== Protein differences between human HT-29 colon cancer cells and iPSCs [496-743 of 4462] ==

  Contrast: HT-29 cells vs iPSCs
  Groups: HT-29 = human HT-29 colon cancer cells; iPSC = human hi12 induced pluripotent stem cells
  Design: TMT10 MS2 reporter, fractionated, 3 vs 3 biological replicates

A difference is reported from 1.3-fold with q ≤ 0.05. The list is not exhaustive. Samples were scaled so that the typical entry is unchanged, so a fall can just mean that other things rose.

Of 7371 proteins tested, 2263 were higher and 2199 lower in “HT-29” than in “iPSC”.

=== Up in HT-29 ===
gene,protein_name,factor,q
PLEKHA6,Pleckstrin homology domain-containing family A member 6,5.2×,3e-10
PRELID3B,PRELI domain containing protein 3B,5.2×,0.0003
ZKSCAN1,Zinc finger protein with KRAB and SCAN domains 1,5.2×,2e-07
HSPA4L,Heat shock 70 kDa protein 4L,5.2×,1e-11
OSTF1,Osteoclast-stimulating factor 1,5.2×,3e-09
CAT,Catalase,5.2×,1e-10
ADAP1,Arf-GAP with dual PH domain-containing protein 1,5.1×,7e-07
LCOR,Ligand-dependent corepressor,5.1×,7e-09
ATAD2,ATPase family AAA domain-containing protein 2,5.1×,8e-12
LPXN,Leupaxin,5.1×,0.0001
LAD1,Ladinin-1,5.1×,6e-12
PLEK2,Pleckstrin-2,5.1×,2e-06
TAGLN2,Transgelin-2,5.1×,4e-11
ADGRG1,Adhesion G-protein coupled receptor G1,5×,6e-06
TRIM38,E3 ubiquitin-protein ligase TRIM38,5×,8e-09
KRT19,"Keratin, type I cytoskeletal 19",5×,4e-11
ADAM9,Disintegrin and metalloproteinase domain-containing protein 9,4.9×,2e-10
PPL,Periplakin,4.9×,6e-12
IRAK1,Interleukin-1 receptor-associated kinase 1,4.9×,4e-08
CA13,Carbonic anhydrase 13,4.9×,4e-07
CEBPB,CCAAT/enhancer-binding protein beta,4.9×,3e-08
MAOA,Amine oxidase [flavin-containing] A,4.9×,2e-09
MVB12A,Multivesicular body subunit 12A,4.8×,2e-06
MAGI3,"Membrane-associated guanylate kinase, WW and PDZ domain-containing protein 3",4.8×,4e-11
SOX9,Transcription factor SOX-9,4.8×,1e-05
NOL3,Nucleolar protein 3,4.8×,2e-07
TBC1D30,TBC1 domain family member 30,4.8×,1e-07
B2M,Beta-2-microglobulin,4.7×,2e-08
ASPH,Aspartyl/asparaginyl beta-hydroxylase,4.7×,6e-12
ULBP3,UL16-binding protein 3,4.7×,8e-05
MTUS1,Microtubule-associated tumor suppressor 1,4.7×,3e-07
RUNX1,Runt-related transcription factor 1,4.7×,1e-07
PARP4,Protein mono-ADP-ribosyltransferase PARP4,4.7×,9e-11
TST,Thiosulfate sulfurtransferase,4.7×,1e-10
INF2,Inverted formin-2,4.7×,3e-11
ETFA,"Electron transfer flavoprotein subunit alpha, mitochondrial",4.7×,1e-10
NFKB1,Nuclear factor NF-kappa-B p105 subunit,4.7×,3e-08
SVIP,Small VCP/p97-interacting protein,4.6×,2e-09
STK39,STE20/SPS1-related proline-alanine-rich protein kinase,4.6×,3e-10
EGFR,Epidermal growth factor receptor,4.6×,3e-11
SSH3,Protein phosphatase Slingshot homolog 3,4.5×,6e-11
MMP2,72 kDa type IV collagenase,4.5×,2e-08
TBL2,Transducin beta-like protein 2,4.5×,4e-11
SDCBP,Syntenin-1,4.5×,5e-09
TXN,Thioredoxin,4.5×,4e-11
IFFO2,Intermediate filament family orphan 2,4.5×,5e-09
SYTL2,Synaptotagmin-like protein 2,4.5×,7e-10
SPAG1,Sperm-associated antigen 1,4.5×,3e-09
GNB1L,Guanine nucleotide-binding protein subunit beta-like protein 1,4.5×,1e-09
ACAA1,"3-ketoacyl-CoA thiolase, peroxisomal",4.5×,4e-09
ANXA2/ANXA2P2,Annexin A2,4.4×,8e-12
STK17B,Serine/threonine-protein kinase 17B,4.4×,5e-09
DPP7,Dipeptidyl peptidase 2,4.3×,2e-06
SAMD12,Sterile alpha motif domain-containing protein 12,4.3×,4e-08
TRIM14,Tripartite motif-containing protein 14,4.3×,1e-08
SEC14L2,SEC14-like protein 2,4.3×,6e-06
SMYD2,N-lysine methyltransferase SMYD2,4.3×,2e-08
TNFRSF21,Tumor necrosis factor receptor superfamily member 21,4.3×,4e-08
PLIN4,Perilipin-4,4.3×,7e-10
RPS6KA4,Ribosomal protein S6 kinase alpha-4,4.3×,3e-11
GATD1,Glutamine amidotransferase-like class 1 domain-containing protein 1,4.3×,6e-09
TMT1B,Thiol S-methyltransferase TMT1B,4.3×,5e-09
TFRC,Transferrin receptor protein 1,4.3×,2e-10
LRATD2,Protein LRATD2,4.3×,7e-09
TSPAN3,Tetraspanin-3,4.3×,2e-07
ACOT11,Acyl-coenzyme A thioesterase 11,4.3×,5e-09
CMTR2,Cap-specific mRNA (nucleoside-2'-O-)-methyltransferase 2,4.3×,6e-09
ENG,Endoglin,4.2×,9e-06
CRYBG1,Beta/gamma crystallin domain-containing protein 1,4.2×,1e-11
FAM83B,Protein FAM83B,4.2×,4e-11
TOM1L1,TOM1-like protein 1,4.2×,9e-08
ELOVL1,Very long chain fatty acid elongase 1,4.2×,5e-07
LUM,Lumican,4.2×,3e-05
TESC,Calcineurin B homologous protein 3,4.2×,4e-08
NHSL3,NHS-like protein 3,4.2×,4e-11
MYO6,Unconventional myosin-VI,4.2×,1e-11
ARPC1B,Actin-related protein 2/3 complex subunit 1B,4.1×,1e-09
DHRS11,Dehydrogenase/reductase SDR family member 11,4.1×,6e-11
CD55,Complement decay-accelerating factor,4.1×,6e-11
SMAD3,Mothers against decapentaplegic homolog 3,4.1×,1e-10
PAPSS2,Bifunctional 3'-phosphoadenosine 5'-phosphosulfate synthase 2,4.1×,1e-10
EFNB2,Ephrin-B2,4.1×,2e-09
FAM32A,Protein FAM32A,4.1×,3e-08
CRABP2,Cellular retinoic acid-binding protein 2,4×,2e-10
LIMA1,LIM domain and actin-binding protein 1,4×,1e-11
ERAP2,Endoplasmic reticulum aminopeptidase 2,4×,4e-06
LTBP3,Latent-transforming growth factor beta-binding protein 3,4×,3e-06
NMI,N-myc-interactor,4×,8e-10
NHERF2,Na(+)/H(+) exchange regulatory cofactor NHE-RF2,4×,7e-10
BMI1,Polycomb complex protein BMI-1,4×,4e-08
PLIN2,Perilipin-2,4×,1e-08
LACTB2,Endoribonuclease LACTB2,4×,1e-08
CASP8,Caspase-8,4×,2e-08
S100A6,Protein S100-A6,4×,1e-08
IGFBP6,Insulin-like growth factor-binding protein 6,4×,3e-08
LRP5,Low-density lipoprotein receptor-related protein 5,4×,2e-06
BAIAP2,BAR/IMD domain-containing adapter protein 2,3.9×,2e-11
SBSPON,Somatomedin-B and thrombospondin type-1 domain-containing protein,3.9×,7e-07
CCDC82,Coiled-coil domain-containing protein 82,3.9×,1e-06
PLS1,Plastin-1,3.9×,1e-10
EPPK1,Epiplakin,3.9×,2e-11
RAB3IP,Rab-3A-interacting protein,3.9×,3e-06
GALK2,N-acetylgalactosamine kinase,3.9×,8e-09
PHC3,Polyhomeotic-like protein 3,3.9×,1e-07
AGPAT3,1-acyl-sn-glycerol-3-phosphate acyltransferase gamma,3.9×,2e-06
CMPK1,UMP-CMP kinase,3.9×,8e-11
BRI3BP,BRI3-binding protein,3.9×,5e-08
SIAE,Sialate O-acetylesterase,3.9×,2e-06
SIPA1L3,Signal-induced proliferation-associated 1-like protein 3,3.9×,5e-10
MLPH,Melanophilin,3.9×,1e-07
TMEM59,Transmembrane protein 59,3.8×,3e-07
MYO5B,Unconventional myosin-Vb,3.8×,2e-10
ANXA1,Annexin A1,3.8×,8e-11
PDE3B,"cGMP-inhibited 3',5'-cyclic phosphodiesterase 3B",3.8×,1e-07
ARHGEF28,Rho guanine nucleotide exchange factor 28,3.8×,4e-08
HSPA1B/HSPA1A,Heat shock 70 kDa protein 1B,3.8×,5e-11
HP1BP3,Heterochromatin protein 1-binding protein 3,3.8×,1e-10
HIP1R,Huntingtin-interacting protein 1-related protein,3.8×,1e-10
MAFF,Transcription factor MafF,3.8×,2e-07
AGAP3,"Arf-GAP with GTPase, ANK repeat and PH domain-containing protein 3",3.8×,6e-09
HOXB7,Homeobox protein Hox-B7,3.7×,2e-06
MET,Hepatocyte growth factor receptor,3.7×,8e-09
RDH13,Retinol dehydrogenase 13,3.7×,3e-08
ABLIM1,Actin-binding LIM protein 1,3.7×,7e-10

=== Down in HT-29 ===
symbol,description,factor,q
MMP14,Matrix metalloproteinase-14,6.2×,3e-10
EPHX2,Bifunctional epoxide hydrolase 2,6.2×,5e-08
SIX4,Homeobox protein SIX4,6.1×,2e-07
ROR2,Tyrosine-protein kinase transmembrane receptor ROR2,6.1×,2e-08
HSPB8,Heat shock protein beta-8,6.1×,2e-07
HIP1,Huntingtin-interacting protein 1,6.1×,3e-11
SMAD4,Mothers against decapentaplegic homolog 4,6.1×,3e-10
RIC8B,Chaperone Ric-8B,6.1×,0.002
GJC1,Gap junction gamma-1 protein,6×,6e-07
ROBO1,Roundabout homolog 1,6×,1e-09
DSE,Dermatan-sulfate epimerase,6×,2e-07
NAV1,Neuron navigator 1,6×,2e-10
SOX11,Transcription factor SOX-11,5.9×,4e-08
TYRO3,Tyrosine-protein kinase receptor TYRO3,5.9×,2e-05
ANXA6,Annexin A6,5.9×,2e-11
UBAC2,Ubiquitin-associated domain-containing protein 2,5.9×,8e-05
STK33,Serine/threonine-protein kinase 33,5.9×,2e-09
DNMT3A,DNA (cytosine-5)-methyltransferase 3A,5.9×,4e-11
GLI3,Transcriptional activator GLI3,5.9×,6e-08
TTC31,Tetratricopeptide repeat protein 31,5.8×,6e-07
CRIPTO3/CRIPTO,Protein CRIPTO3,5.8×,4e-08
IGSF1,Immunoglobulin superfamily member 1,5.8×,2e-08
CHST10,Carbohydrate sulfotransferase 10,5.8×,4e-08
BLVRA,Biliverdin reductase A,5.7×,5e-10
JADE1,Protein Jade-1,5.7×,2e-08
CGNL1,Cingulin-like protein 1,5.7×,7e-12
ZNF649,Zinc finger protein 649,5.7×,2e-08
FTL,Ferritin light chain,5.7×,7e-10
PODXL,Podocalyxin,5.7×,6e-11
TMEM231,Transmembrane protein 231,5.7×,5e-05
AS3MT,Arsenite methyltransferase,5.6×,4e-05
TPM1,Tropomyosin 1,5.6×,3e-11
RAB17,Ras-related protein Rab-17,5.6×,3e-07
WWC2,Protein WWC2,5.6×,6e-10
BACC1,BPTF-associated chromatin complex component 1,5.6×,4e-07
FLNC,Filamin-C,5.6×,4e-12
DPYSL4,Dihydropyrimidinase-related protein 4,5.6×,2e-08
EXTL3,Exostosin-like 3,5.5×,6e-09
TMEM97,Sigma intracellular receptor 2,5.5×,6e-06
TTC39C,Tetratricopeptide repeat protein 39C,5.5×,8e-10
SHANK2,SH3 and multiple ankyrin repeat domains protein 2,5.4×,7e-10
EIF2AK4,eIF-2-alpha kinase GCN2,5.4×,2e-09
DTNB,Dystrobrevin beta,5.4×,1e-07
LIN7A,Protein lin-7 homolog A,5.4×,5e-07
GINS2,DNA replication complex GINS protein PSF2,5.4×,0.0004
ARID3A,AT-rich interactive domain-containing protein 3A,5.3×,2e-09
GYPC,Glycophorin-C,5.2×,1e-07
NEFM,Neurofilament medium polypeptide,5.2×,1e-10
MSANTD3,Myb/SANT-like DNA-binding domain-containing protein 3,5.2×,9e-05
NIBAN1,Protein Niban 1,5.2×,4e-11
SARAF,Store-operated calcium entry-associated regulatory factor,5.2×,1e-07
PRODH,"Proline dehydrogenase 1, mitochondrial",5.1×,3e-08
SCD,Stearoyl-CoA desaturase,5.1×,1e-10
POLR3G,DNA-directed RNA polymerase III subunit RPC7,5.1×,1e-08
SLC29A1,Equilibrative nucleoside transporter 1,5.1×,1e-07
FADS2,Acyl-CoA 6-desaturase,5.1×,2e-07
TUBB4A,Tubulin beta-4A chain,5.1×,2e-08
CARMIL2,"Capping protein, Arp2/3 and myosin-I linker protein 2",5.1×,1e-07
RAB39A,Ras-related protein Rab-39A,5×,5e-10
ZNF579,Zinc finger protein 579,5×,3e-07
MPDZ,Multiple PDZ domain protein,5×,3e-10
GNAO1,Guanine nucleotide-binding protein G(o) subunit alpha,5×,3e-10
ZNF589,Zinc finger protein 589,5×,2e-08
VPS35L,VPS35 endosomal protein-sorting factor-like,5×,8e-07
CYFIP2,Cytoplasmic FMR1-interacting protein 2,5×,2e-08
KDM2B,Lysine-specific demethylase 2B,5×,7e-10
WRB,Tail-anchored protein insertion receptor WRB,4.9×,7e-06
GAMT,Guanidinoacetate N-methyltransferase,4.9×,1e-06
PRCP,Lysosomal Pro-X carboxypeptidase,4.9×,2e-08
ANO10,Anoctamin-10,4.9×,2e-09
MAP1A,Microtubule-associated protein 1A,4.9×,3e-09
PDE5A,"cGMP-specific 3',5'-cyclic phosphodiesterase",4.9×,2e-06
ZNF33B/ZNF33A,Zinc finger protein 33B,4.8×,1e-07
ZNF532,Zinc finger protein 532,4.8×,1e-10
CYP2S1,Cytochrome P450 2S1,4.7×,6e-10
PDZD4,PDZ domain-containing protein 4,4.7×,4e-07
ZNF655,Zinc finger protein 655,4.7×,4e-08
FAM120B,Constitutive coactivator of peroxisome proliferator-activated receptor gamma,4.7×,6e-07
TFDP2,Transcription factor Dp-2,4.7×,4e-07
WBP2,WW domain-binding protein 2,4.7×,6e-10
GLI2,Zinc finger protein GLI2,4.7×,2e-07
TP53I3,Quinone oxidoreductase PIG3,4.7×,5e-08
AMPH,Amphiphysin,4.7×,1e-07
LYSMD1,LysM and putative peptidoglycan-binding domain-containing protein 1,4.6×,2e-06
PXDN,Peroxidasin homolog,4.6×,1e-10
BOD1,Biorientation of chromosomes in cell division protein 1,4.5×,6e-07
IQSEC2,IQ motif and SEC7 domain-containing protein 2,4.5×,4e-07
ZNF219,Zinc finger protein 219,4.5×,9e-09
STON2,Stonin-2,4.5×,9e-08
P3H3,Prolyl 3-hydroxylase 3,4.4×,5e-09
NAV2,Neuron navigator 2,4.4×,1e-09
OXCT1,"Succinyl-CoA:3-ketoacid coenzyme A transferase 1, mitochondrial",4.4×,9e-10
PRXL2A,Peroxiredoxin-like 2A,4.4×,3e-09
GULP1,PTB domain-containing engulfment adapter protein 1,4.4×,9e-11
ETV3,ETS translocation variant 3,4.4×,2e-06
CASP3,Caspase-3,4.4×,1e-08
CES1,Liver carboxylesterase 1,4.3×,8e-07
SPINDOC,Spindlin interactor and repressor of chromatin-binding protein,4.3×,7e-05
CCDC88A,Girdin,4.3×,8e-10
SMYD4,Protein-lysine N-methyltransferase SMYD4,4.3×,4e-08
KLC3,Kinesin light chain 3,4.3×,0.0005
COBL,Protein cordon-bleu,4.3×,5e-09
ATP11C,Phospholipid-transporting ATPase IG,4.3×,2e-09
SEMA4C,Semaphorin-4C,4.3×,3e-07
PTBP2,Polypyrimidine tract-binding protein 2,4.3×,3e-10
GGT7,Glutathione hydrolase 7,4.3×,1e-06
CYBC1,Cytochrome b-245 chaperone 1,4.3×,0.0004
MAP2K6,Dual specificity mitogen-activated protein kinase kinase 6,4.3×,8e-07
G2E3,G2/M phase-specific E3 ubiquitin-protein ligase,4.3×,3e-06
PDGFRB,Platelet-derived growth factor receptor beta,4.3×,8e-05
PDLIM2,PDZ and LIM domain protein 2,4.3×,1e-06
PRPF40B,Pre-mRNA-processing factor 40 homolog B,4.2×,3e-08
DUT,"Deoxyuridine 5'-triphosphate nucleotidohydrolase, mitochondrial",4.2×,1e-09
ITM2C,Integral membrane protein 2C,4.2×,5e-09
MTARC1,Mitochondrial amidoxime-reducing component 1,4.2×,6e-07
ZNF114,Zinc finger protein 114,4.2×,1e-07
SNTA1,Alpha-1-syntrophin,4.2×,2e-06
CCDC8,Coiled-coil domain-containing protein 8,4.2×,1e-06
CDC25C,M-phase inducer phosphatase 3,4.2×,6e-05
ZNF462,Zinc finger protein 462,4.2×,1e-10
PALM,Paralemmin-1,4.2×,2e-08
MAP4K4,non-specific serine/threonine protein kinase,4.1×,3e-09
MYEF2,Myelin expression factor 2,4.1×,4e-11
VCL,Vinculin,4.1×,1e-11